== COL12A1 (Uncharacterized protein), Cavia porcellus ==

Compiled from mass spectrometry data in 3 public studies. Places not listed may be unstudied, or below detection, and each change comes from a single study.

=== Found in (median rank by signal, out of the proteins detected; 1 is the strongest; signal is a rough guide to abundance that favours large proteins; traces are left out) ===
* sclera [#1 of 6100 (1 study)]
* choroid [#63 of 6700 (1 study)]
* cochlea [#160 of 1300 (1 study)]

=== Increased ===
* aortic constriction plus isoproterenol heart failure vs sham control [left ventricle free wall of guinea pig hearts]: 1.7× (n=4)